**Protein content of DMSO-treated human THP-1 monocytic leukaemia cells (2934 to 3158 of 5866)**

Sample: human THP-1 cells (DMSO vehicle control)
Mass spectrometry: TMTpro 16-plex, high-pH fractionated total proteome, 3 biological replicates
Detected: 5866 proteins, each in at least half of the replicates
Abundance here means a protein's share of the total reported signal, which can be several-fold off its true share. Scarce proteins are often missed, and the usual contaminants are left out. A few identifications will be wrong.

2934. Nuclear transcription factor Y subunit alpha (NFYA) [P23511] | 73 ppm
2935. FUN14 domain-containing protein 2 (FUNDC2) [Q9BWH2] | 73 ppm
2936. Protein SCO2 homolog, mitochondrial (SCO2) [O43819] | 73 ppm
2937. Evolutionarily conserved signaling intermediate in Toll pathway, mitochondrial (ECSIT) [Q9BQ95] | 73 ppm
2938. Spindle assembly abnormal protein 6 homolog (SASS6) [Q6UVJ0] | 73 ppm
2939. Actin-related protein 2/3 complex subunit 5-like protein (ARPC5L) [Q9BPX5] | 73 ppm
2940. Protein phosphatase 1 regulatory subunit 27 (PPP1R27) [Q86WC6] | 73 ppm
2941. Large ribosomal subunit protein mL62 (MRPL58) [Q14197] | 73 ppm
2942. ATP synthase F(0) complex subunit k, mitochondrial (ATP5MK) [Q96IX5] | 73 ppm
2943. Small ribosomal subunit protein uS2m (MRPS2) [Q9Y399] | 73 ppm
2944. N-acetylglucosamine-6-sulfatase (GNS) [P15586] | 73 ppm
2945. Histone H2A type 2-B (H2AC21) [Q8IUE6] | 73 ppm
2946. WD repeat-containing protein 48 (WDR48) [Q8TAF3] | 73 ppm
2947. MOB-like protein phocein (MOB4) [Q9Y3A3] | 73 ppm
2948. Dihydropyrimidine dehydrogenase [NADP(+)] (DPYD) [Q12882] | 73 ppm
2949. DNA dC->dU-editing enzyme APOBEC-3C (APOBEC3C) [Q9NRW3] | 73 ppm
2950. Protein IWS1 homolog (IWS1) [Q96ST2] | 72 ppm
2951. Nucleolar MIF4G domain-containing protein 1 (NOM1) [Q5C9Z4] | 72 ppm
2952. Poly(A) RNA polymerase, mitochondrial (MTPAP) [Q9NVV4] | 72 ppm
2953. Interferon regulatory factor 2-binding protein 1 (IRF2BP1) [Q8IU81] | 72 ppm
2954. Protein transport protein Sec61 subunit alpha isoform 1 (SEC61A1) [P61619] | 72 ppm
2955. Metallothionein-1X (MT1X) [P80297] | 72 ppm
2956. ATP synthase mitochondrial F1 complex assembly factor 1 (ATPAF1) [Q5TC12] | 72 ppm
2957. Sorting nexin-8 (SNX8) [Q9Y5X2] | 72 ppm
2958. Intraflagellar transport protein 27 homolog (IFT27) [Q9BW83] | 72 ppm
2959. RNA-binding protein FXR2 (FXR2) [P51116] | 72 ppm
2960. Lipoamide acyltransferase component of branched-chain alpha-keto acid dehydrogenase complex, mitochondrial (DBT) [P11182] | 72 ppm
2961. Lysophospholipase-like protein 1 (LYPLAL1) [Q5VWZ2] | 72 ppm
2962. M-phase phosphoprotein 8 (MPHOSPH8) [Q99549] | 72 ppm
2963. Translation initiation factor eIF2B subunit beta (EIF2B2) [P49770] | 72 ppm
2964. Very long chain fatty acid elongase 1 (ELOVL1) [Q9BW60] | 72 ppm
2965. Mediator of RNA polymerase II transcription subunit 24 (MED24) [O75448] | 72 ppm
2966. Lysosomal acid lipase/cholesteryl ester hydrolase (LIPA) [P38571] | 72 ppm
2967. Nuclear transport factor 2 (NUTF2) [P61970] | 72 ppm
2968. Probable ATP-dependent RNA helicase DDX28 (DDX28) [Q9NUL7] | 71 ppm
2969. Zinc finger CCCH domain-containing protein 7B (ZC3H7B) [Q9UGR2] | 71 ppm
2970. 3-hydroxyisobutyrate dehydrogenase, mitochondrial (HIBADH) [P31937] | 71 ppm
2971. NADH dehydrogenase [ubiquinone] 1 alpha subcomplex subunit 7 (NDUFA7) [O95182] | 71 ppm
2972. AT-rich interactive domain-containing protein 4B (ARID4B) [Q4LE39] | 71 ppm
2973. Small EDRK-rich factor 2 (SERF2) [P84101] | 71 ppm
2974. HEAT repeat-containing protein 5B (HEATR5B) [Q9P2D3] | 71 ppm
2975. AT-rich interactive domain-containing protein 1B (ARID1B) [Q8NFD5] | 71 ppm
2976. Xaa-Pro aminopeptidase 3 (XPNPEP3) [Q9NQH7] | 71 ppm
2977. Dihydroorotate dehydrogenase (quinone), mitochondrial (DHODH) [Q02127] | 71 ppm
2978. DNA fragmentation factor subunit alpha (DFFA) [O00273] | 71 ppm
2979. Conserved oligomeric Golgi complex subunit 2 (COG2) [Q14746] | 71 ppm
2980. Mitochondrial import receptor subunit TOM20 homolog (TOMM20) [Q15388] | 71 ppm
2981. Branched-chain-amino-acid aminotransferase, cytosolic (BCAT1) [P54687] | 71 ppm
2982. Coiled-coil domain-containing protein 12 (CCDC12) [Q8WUD4] | 71 ppm
2983. Leucine zipper transcription factor-like protein 1 (LZTFL1) [Q9NQ48] | 71 ppm
2984. 1-phosphatidylinositol 3-phosphate 5-kinase (PIKFYVE) [Q9Y2I7] | 71 ppm
2985. N-alpha-acetyltransferase 35, NatC auxiliary subunit (NAA35) [Q5VZE5] | 71 ppm
2986. Putative heat shock protein HSP 90-beta 4 (HSP90AB4P) [Q58FF6] | 70 ppm
2987. mRNA-decapping enzyme 1A (DCP1A) [Q9NPI6] | 70 ppm
2988. tRNA (guanine-N(7)-)-methyltransferase non-catalytic subunit WDR4 (WDR4) [P57081] | 70 ppm
2989. Serine/threonine-protein kinase N2 (PKN2) [Q16513] | 70 ppm
2990. Ribulose-phosphate 3-epimerase (RPE) [Q96AT9] | 70 ppm
2991. Lysozyme C (LYZ) [P61626] | 70 ppm
2992. LanC-like protein 2 (LANCL2) [Q9NS86] | 70 ppm
2993. Embigin (EMB) [Q6PCB8] | 70 ppm
2994. V-type proton ATPase 116 kDa subunit a 3 (TCIRG1) [Q13488] | 70 ppm
2995. E3 ubiquitin-protein ligase RNF25 (RNF25) [Q96BH1] | 70 ppm
2996. Large ribosomal subunit protein uL2m (MRPL2) [Q5T653] | 70 ppm
2997. Nuclear receptor-binding protein (NRBP1) [Q9UHY1] | 70 ppm
2998. Retinoic acid receptor RXR-alpha (RXRA) [P19793] | 70 ppm
2999. ADP-ribose pyrophosphatase, mitochondrial (NUDT9) [Q9BW91] | 70 ppm
3000. Tubulin-specific chaperone A (TBCA) [O75347] | 70 ppm
3001. Signal peptide peptidase-like 2A (SPPL2A) [Q8TCT8] | 70 ppm
3002. Lysosomal acid glucosylceramidase (GBA1) [P04062] | 70 ppm
3003. E3 ubiquitin-protein ligase RNF113A (RNF113A) [O15541] | 70 ppm
3004. Autophagy protein 5 (ATG5) [Q9H1Y0] | 70 ppm
3005. Actin-related protein 10 (ACTR10) [Q9NZ32] | 70 ppm
3006. IgG receptor FcRn large subunit p51 (FCGRT) [P55899] | 70 ppm
3007. Paladin (PALD1) [Q9ULE6] | 70 ppm
3008. Surfeit locus protein 4 (SURF4) [O15260] | 70 ppm
3009. RNA-binding protein NOB1 (NOB1) [Q9ULX3] | 69 ppm
3010. Microtubule nucleation factor SSNA1 (SSNA1) [O43805] | 69 ppm
3011. Tetratricopeptide repeat protein 4 (TTC4) [O95801] | 69 ppm
3012. Chromosome transmission fidelity protein 18 homolog (CHTF18) [Q8WVB6] | 69 ppm
3013. Angio-associated migratory cell protein (AAMP) [Q13685] | 69 ppm
3014. Small ribosomal subunit protein uS11m (MRPS11) [P82912] | 69 ppm
3015. Inhibitor of nuclear factor kappa-B kinase-interacting protein (IKBIP) [Q70UQ0] | 69 ppm
3016. RRP15-like protein (RRP15) [Q9Y3B9] | 69 ppm
3017. Cofilin-2 (CFL2) [Q9Y281] | 69 ppm
3018. WD repeat-containing protein 47 (WDR47) [O94967] | 69 ppm
3019. Protein NipSnap homolog 3A (NIPSNAP3A) [Q9UFN0] | 69 ppm
3020. Protein MEMO1 (MEMO1) [Q9Y316] | 69 ppm
3021. Protein CMSS1 (CMSS1) [Q9BQ75] | 69 ppm
3022. Transcription factor EB (TFEB) [P19484] | 69 ppm
3023. TELO2-interacting protein 2 (TTI2) [Q6NXR4] | 69 ppm
3024. Glutamate--cysteine ligase catalytic subunit (GCLC) [P48506] | 69 ppm
3025. RNA polymerase II-associated protein 1 (RPAP1) [Q9BWH6] | 69 ppm
3026. Adenosine 3'-phospho 5'-phosphosulfate transporter 1 (SLC35B2) [Q8TB61] | 69 ppm
3027. Ras-related protein Rab-3D (RAB3D) [O95716] | 69 ppm
3028. Death domain-associated protein 6 (DAXX) [Q9UER7] | 69 ppm
3029. Zinc finger CCHC domain-containing protein 3 (ZCCHC3) [Q9NUD5] | 69 ppm
3030. Ubiquitin carboxyl-terminal hydrolase isozyme L3 (UCHL3) [P15374] | 68 ppm
3031. RAB7A-interacting MON1-CCZ1 complex subunit 1 (RIMOC1) [A6NDU8] | 68 ppm
3032. cTAGE family member 2 (CTAGE1) [Q96RT6] | 68 ppm
3033. DDB1- and CUL4-associated factor 1 (DCAF1) [Q9Y4B6] | 68 ppm
3034. Inosine-5'-monophosphate dehydrogenase 1 (IMPDH1) [P20839] | 68 ppm
3035. STAM-binding protein (STAMBP) [O95630] | 68 ppm
3036. Type II inositol 1,4,5-trisphosphate 5-phosphatase (INPP5B) [P32019] | 68 ppm
3037. U3 small nucleolar RNA-associated protein 25 homolog (UTP25) [Q68CQ4] | 68 ppm
3038. AN1-type zinc finger protein 1 (ZFAND1) [Q8TCF1] | 68 ppm
3039. Transcription factor Sp3 (SP3) [Q02447] | 68 ppm
3040. Armadillo repeat-containing protein 10 (ARMC10) [Q8N2F6] | 68 ppm
3041. Sperm-associated antigen 7 (SPAG7) [O75391] | 68 ppm
3042. Vacuolar protein sorting-associated protein 41 homolog (VPS41) [P49754] | 68 ppm
3043. Golgin subfamily A member 5 (GOLGA5) [Q8TBA6] | 68 ppm
3044. Deoxyhypusine hydroxylase (DOHH) [Q9BU89] | 68 ppm
3045. Leucine zipper protein 1 (LUZP1) [Q86V48] | 68 ppm
3046. ER membrane protein complex subunit 10 (EMC10) [Q5UCC4] | 68 ppm
3047. Myelin expression factor 2 (MYEF2) [Q9P2K5] | 68 ppm
3048. TATA-binding protein-associated factor 2N (TAF15) [Q92804] | 68 ppm
3049. WD repeat-containing protein 62 (WDR62) [O43379] | 68 ppm
3050. Retinoblastoma-like protein 1 (RBL1) [P28749] | 68 ppm
3051. Serine/threonine-protein kinase Chk2 (CHEK2) [O96017] | 68 ppm
3052. Polypyrimidine tract-binding protein 3 (PTBP3) [O95758] | 68 ppm
3053. Ubiquitin-associated domain-containing protein 1 (UBAC1) [Q9BSL1] | 68 ppm
3054. SH2/SH3 adapter protein NCK1 (NCK1) [P16333] | 68 ppm
3055. DNA-directed RNA polymerase II subunit RPB7 (POLR2G) [P62487] | 68 ppm
3056. Bifunctional polynucleotide phosphatase/kinase (PNKP) [Q96T60] | 68 ppm
3057. Zinc finger protein 687 (ZNF687) [Q8N1G0] | 68 ppm
3058. Serine/threonine-protein phosphatase 2A 56 kDa regulatory subunit gamma isoform (PPP2R5C) [Q13362] | 68 ppm
3059. DNA excision repair protein ERCC-6-like (ERCC6L) [Q2NKX8] | 68 ppm
3060. Dehydrogenase/reductase SDR family member 4 (DHRS4) [Q9BTZ2] | 67 ppm
3061. Splicing factor 3B subunit 6 (SF3B6) [Q9Y3B4] | 67 ppm
3062. Uncharacterized protein KIAA1143 (KIAA1143) [Q96AT1] | 67 ppm
3063. ADP-ribosylation factor 5 (ARF5) [P84085] | 67 ppm
3064. 2-iminobutanoate/2-iminopropanoate deaminase (RIDA) [P52758] | 67 ppm
3065. DNA-directed RNA polymerase II subunit RPB11-a (POLR2J) [P52435] | 67 ppm
3066. Inhibitor of nuclear factor kappa-B kinase subunit alpha (CHUK) [O15111] | 67 ppm
3067. Putative glutamine amidotransferase-like class 1 domain-containing protein 3B, mitochondrial (GATD3B) [A0A0B4J2D5] | 67 ppm
3068. AP-1 complex subunit sigma-2 (AP1S2) [P56377] | 67 ppm
3069. Tetratricopeptide repeat protein 7A (TTC7A) [Q9ULT0] | 67 ppm
3070. Prenylcysteine oxidase 1-like (PCYOX1L) [Q8NBM8] | 67 ppm
3071. DNA/RNA-binding protein KIN17 (KIN) [O60870] | 67 ppm
3072. Alpha-globin transcription factor CP2 (TFCP2) [Q12800] | 67 ppm
3073. N-acylglucosamine 2-epimerase (RENBP) [P51606] | 67 ppm
3074. Pleckstrin homology domain-containing family O member 2 (PLEKHO2) [Q8TD55] | 67 ppm
3075. Integrator complex subunit 2 (INTS2) [Q9H0H0] | 67 ppm
3076. Glycine cleavage system H protein, mitochondrial (GCSH) [P23434] | 67 ppm
3077. Conserved oligomeric Golgi complex subunit 3 (COG3) [Q96JB2] | 67 ppm
3078. CDK5 regulatory subunit-associated protein 2 (CDK5RAP2) [Q96SN8] | 67 ppm
3079. Phosphatidylinositol 4-kinase type 2-alpha (PI4K2A) [Q9BTU6] | 67 ppm
3080. La-related protein 4 (LARP4) [Q71RC2] | 67 ppm
3081. Nuclear receptor corepressor 2 (NCOR2) [Q9Y618] | 67 ppm
3082. Enoyl-CoA delta isomerase 1, mitochondrial (ECI1) [P42126] | 67 ppm
3083. Vacuolar protein sorting-associated protein 37B (VPS37B) [Q9H9H4] | 67 ppm
3084. Transcription initiation factor IIE subunit beta (GTF2E2) [P29084] | 67 ppm
3085. Maspardin (SPG21) [Q9NZD8] | 67 ppm
3086. Lys-63-specific deubiquitinase BRCC36 (BRCC3) [P46736] | 67 ppm
3087. Leucine-rich repeat-containing protein 14 (LRRC14) [Q15048] | 67 ppm
3088. Homeobox protein cut-like 1 (CUX1) [P39880] | 66 ppm
3089. Cyclin-A2 (CCNA2) [P20248] | 66 ppm
3090. Small nuclear ribonucleoprotein F (SNRPF) [P62306] | 66 ppm
3091. TBC1 domain family member 9B (TBC1D9B) [Q66K14] | 66 ppm
3092. NAD-dependent protein deacetylase sirtuin-2 (SIRT2) [Q8IXJ6] | 66 ppm
3093. N-terminal Xaa-Pro-Lys N-methyltransferase 1 (NTMT1) [Q9BV86] | 66 ppm
3094. Cyclin-Y-like protein 1 (CCNYL1) [Q8N7R7] | 66 ppm
3095. E3 ubiquitin-protein ligase TRIM56 (TRIM56) [Q9BRZ2] | 66 ppm
3096. Cytochrome c oxidase subunit 6C (COX6C) [P09669] | 66 ppm
3097. Ras-related protein Rab-9A (RAB9A) [P51151] | 66 ppm
3098. Macoilin (MACO1) [Q8N5G2] | 66 ppm
3099. CCR4-NOT transcription complex subunit 11 (CNOT11) [Q9UKZ1] | 66 ppm
3100. Vacuolar protein sorting-associated protein 16 homolog (VPS16) [Q9H269] | 66 ppm
3101. Zinc finger MYM-type protein 2 (ZMYM2) [Q9UBW7] | 66 ppm
3102. Ganglioside GM2 activator (GM2A) [P17900] | 66 ppm
3103. ADP-ribosylation factor-binding protein GGA3 (GGA3) [Q9NZ52] | 66 ppm
3104. H/ACA ribonucleoprotein complex subunit 2 (NHP2) [Q9NX24] | 66 ppm
3105. Serpin B6 (SERPINB6) [P35237] | 66 ppm
3106. High affinity immunoglobulin gamma Fc receptor I (FCGR1A) [P12314] | 66 ppm
3107. Cyclin-dependent kinase 4 (CDK4) [P11802] | 66 ppm
3108. G patch domain-containing protein 1 (GPATCH1) [Q9BRR8] | 66 ppm
3109. Myosin-10 (MYH10) [P35580] | 66 ppm
3110. Prolyl 3-hydroxylase OGFOD1 (OGFOD1) [Q8N543] | 66 ppm
3111. DNA-3-methyladenine glycosylase (MPG) [P29372] | 66 ppm
3112. Transcriptional repressor p66-beta (GATAD2B) [Q8WXI9] | 66 ppm
3113. Cystatin-B (CSTB) [P04080] | 65 ppm
3114. Serine/threonine-protein kinase VRK2 (VRK2) [Q86Y07] | 65 ppm
3115. Plasminogen receptor (KT) (PLGRKT) [Q9HBL7] | 65 ppm
3116. Pseudouridine-5'-phosphatase (PUDP) [Q08623] | 65 ppm
3117. Serine/threonine-protein kinase Nek7 (NEK7) [Q8TDX7] | 65 ppm
3118. Mapk-regulated corepressor-interacting protein 1 (MCRIP1) [C9JLW8] | 65 ppm
3119. Protein Dr1 (DR1) [Q01658] | 65 ppm
3120. Neuroplastin (NPTN) [Q9Y639] | 65 ppm
3121. Proto-oncogene tyrosine-protein kinase receptor Ret (RET) [P07949] | 65 ppm
3122. Myomegalin (PDE4DIP) [Q5VU43] | 65 ppm
3123. Regulator of nonsense transcripts 3B (UPF3B) [Q9BZI7] | 65 ppm
3124. Protein associated with UVRAG as autophagy enhancer (RUBCNL) [Q9H714] | 65 ppm
3125. Elongin-B (ELOB) [Q15370] | 65 ppm
3126. Derlin-1 (DERL1) [Q9BUN8] | 65 ppm
3127. HLA class I histocompatibility antigen, C alpha chain (HLA-C) [P10321] | 65 ppm
3128. RAS protein activator like-3 (RASAL3) [Q86YV0] | 65 ppm
3129. Phosphatidylinositol 4-phosphate 3-kinase C2 domain-containing subunit alpha (PIK3C2A) [O00443] | 64 ppm
3130. Terminal uridylyltransferase 4 (TUT4) [Q5TAX3] | 64 ppm
3131. V-type proton ATPase 116 kDa subunit a 1 (ATP6V0A1) [Q93050] | 64 ppm
3132. 28S rRNA (cytosine-C(5))-methyltransferase (NSUN5) [Q96P11] | 64 ppm
3133. Mis18-binding protein 1 (MIS18BP1) [Q6P0N0] | 64 ppm
3134. Dehydrogenase/reductase SDR family member 7 (DHRS7) [Q9Y394] | 64 ppm
3135. General transcription factor IIF subunit 1 (GTF2F1) [P35269] | 64 ppm
3136. Major facilitator superfamily domain-containing protein 10 (MFSD10) [Q14728] | 64 ppm
3137. Probable ATP-dependent RNA helicase DHX40 (DHX40) [Q8IX18] | 64 ppm
3138. Peroxisomal bifunctional enzyme (EHHADH) [Q08426] | 64 ppm
3139. Small nuclear ribonucleoprotein Sm D1 (SNRPD1) [P62314] | 64 ppm
3140. Leucine-rich repeat-containing protein 20 (LRRC20) [Q8TCA0] | 64 ppm
3141. Mitochondrial Rho GTPase 1 (RHOT1) [Q8IXI2] | 64 ppm
3142. Dachshund homolog 1 (DACH1) [Q9UI36] | 64 ppm
3143. Ceramide synthase 2 (CERS2) [Q96G23] | 64 ppm
3144. Phosphatidylinositol 4,5-bisphosphate 3-kinase catalytic subunit beta isoform (PIK3CB) [P42338] | 64 ppm
3145. NADH dehydrogenase [ubiquinone] 1 beta subcomplex subunit 10 (NDUFB10) [O96000] | 64 ppm
3146. Protein transport protein Sec61 subunit beta (SEC61B) [P60468] | 64 ppm
3147. V-type proton ATPase subunit D (ATP6V1D) [Q9Y5K8] | 64 ppm
3148. Ras GTPase-activating protein nGAP (RASAL2) [Q9UJF2] | 64 ppm
3149. Bromodomain-containing protein 8 (BRD8) [Q9H0E9] | 64 ppm
3150. Medium-chain acyl-CoA ligase ACSF2, mitochondrial (ACSF2) [Q96CM8] | 64 ppm
3151. Allograft inflammatory factor 1 (AIF1) [P55008] | 64 ppm
3152. PH and SEC7 domain-containing protein 4 (PSD4) [Q8NDX1] | 64 ppm
3153. DnaJ homolog subfamily B member 14 (DNAJB14) [Q8TBM8] | 64 ppm
3154. Rho GTPase-activating protein 11A (ARHGAP11A) [Q6P4F7] | 63 ppm
3155. Large ribosomal subunit protein mL43 (MRPL43) [Q8N983] | 63 ppm
3156. Striatin-3 (STRN3) [Q13033] | 63 ppm
3157. Vesicle transport protein SEC20 (BNIP1) [Q12981] | 63 ppm
3158. Dr1-associated corepressor (DRAP1) [Q14919] | 63 ppm